# PP_4766 ATP-dependent RNA helicase, DEAD box family, Pseudomonas putida [Q88DQ7]

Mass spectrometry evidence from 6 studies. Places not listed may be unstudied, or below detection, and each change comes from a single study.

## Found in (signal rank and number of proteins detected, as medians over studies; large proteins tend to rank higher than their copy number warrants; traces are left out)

cultured cells | rank 930 of 1900 (6 studies, 880 to 1100)

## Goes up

genome-reduced Pseudomonas putida KT2440 SEM1.4 cells grown on acetate minimal medium | acetate-evolved clone vs parental strain, both grown in 100 mM acetate | 1.8× (n=4)
genome-reduced Pseudomonas putida KT2440 SEM1.4 cells grown on acetate minimal medium | gacA E197K and fabB L77P double mutant vs parental strain, both grown in 100 mM acetate | 1.6× (n=4)